# Guanylyl cyclase C (Gucy2c), Mus musculus

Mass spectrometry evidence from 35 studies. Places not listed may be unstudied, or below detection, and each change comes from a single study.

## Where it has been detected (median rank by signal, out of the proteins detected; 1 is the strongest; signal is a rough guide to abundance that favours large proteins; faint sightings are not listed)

- colon epithelium (Mus musculus with Citrobacter rodentium) [no. 880 of 6300 (1 study)]
- feces (microbial community with Mus musculus) [no. 420 of 750 (1 study)]
- colon epithelial cells [no. 1300 of 5800 (4 studies, 750 to 1600)]
- MIN6 cells [no. 1600 of 8300 (1 study)]
- small intestine epithelium [no. 1100 of 4200 (2 studies, 900 to 1400)]
- intestinal epithelial cells [no. 1600 of 7300 (1 study)]
- jejunum [no. 1500 of 5400 (3 studies, 980 to 2000)]
- feces [no. 670 of 990 (1 study)]
- intestine [no. 1900 of 6000 (4 studies, 670 to 2400)]
- large intestine [no. 2300 of 7300 (1 study)]
- intestinal organoids [no. 2300 of 5300 (2 studies, 1800 to 2800)]
- small intestine [no. 2400 of 6000 (2 studies, 2300 to 2600)]
- ileum [no. 2700 of 6100 (1 study)]
- proximal colon [no. 2800 of 5900 (1 study)]
- cecum [no. 2600 of 4200 (1 study)]
- fetal liver HSPCs [no. 2400 of 3800 (1 study)]
- colon (Mus musculus with Citrobacter rodentium) [no. 2800 of 4700 (1 study)]
- pancreatic islets [no. 3600 of 7000 (2 studies, 3500 to 3700)]
- distal colon [no. 3400 of 6000 (1 study)]
- colon [no. 4000 of 8200 (4 studies, 2300 to 5000)]
- Paneth cells (Mus musculus with Salmonella enterica) [no. 3000 of 4600 (1 study)]
- Paneth cells [no. 3100 of 4600 (1 study)]

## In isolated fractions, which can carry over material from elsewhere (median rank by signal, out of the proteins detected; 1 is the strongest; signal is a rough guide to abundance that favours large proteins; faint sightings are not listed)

- intestine, integral membranes [no. 260 of 1900 (1 study)]

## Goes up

- cecum of adult female C57BL/6J mice | germ-free vs conventional microbiota | 2.7-fold (n=7)
- EpCAM+ colonic epithelial cells sorted from distal colon of C57BL/6 mice | wild-type C. rodentium-attached cells (6 dpi) vs uninfected | 1.8-fold (n=3)
- EpCAM+ colonic epithelial cells sorted from distal colon of C57BL/6 mice | CRM12 C. rodentium-attached cells (6 dpi) vs uninfected | 1.9-fold (n=3)
- intestinal epithelial cells isolated from the colon of mice | wild-type Citrobacter rodentium infection vs uninfected | 1.6-fold (n=2)
- mini-gut organoids grown from mouse Lgr5+ intestinal stem cells in Matrigel | differentiated enterocyte-like state (Wnt inhibition with IWP-2) vs crypt-like state (Wnt stimulation with CHIR99021) | 4.3-fold (n=3)
- mini-gut organoids grown in Matrigel from mouse Lgr5+ intestinal stem cells | differentiated (Wnt inhibition, IWP-2) vs crypt-like (Wnt stimulation, CHIR99021) | 4.4-fold (n=3)

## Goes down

- EpCAM+ colonic epithelial cells sorted from distal colon of C57BL/6 mice | C. rodentium-attached vs non-attached cells, wild-type infection at 6 dpi | 1.3-fold (n=3)
- primary hepatocytes isolated from liver of adult male C57BL/6NTac mice and 2D-cultured vs liver of adult male C57BL/6NTac mice | 24 h 2D culture of primary hepatocytes vs whole liver | quantified only in Liver (n=8)

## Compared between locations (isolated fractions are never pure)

- Mus musculus | epithelial cell-enriched fraction vs whole jejunum tissue | 2.4-fold higher (n=9)